## Clostridioides difficile bglA2 – 6-phospho-beta-glucosidase, bglA2 [Q184T2]

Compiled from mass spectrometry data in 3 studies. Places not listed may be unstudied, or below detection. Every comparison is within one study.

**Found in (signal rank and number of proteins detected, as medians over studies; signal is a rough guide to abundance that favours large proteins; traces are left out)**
- cultured cells (Clostridioides difficile with Agathobacter rectalis) — #700 of 1700 (1 study)
- cultured cells — #910 of 1600 (3 studies, 660 to 1300)

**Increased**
- Clostridioides difficile 630 grown anaerobically in mGAM medium | co-culture with Agathobacter rectalis vs mono-culture | 2.7× (n=4)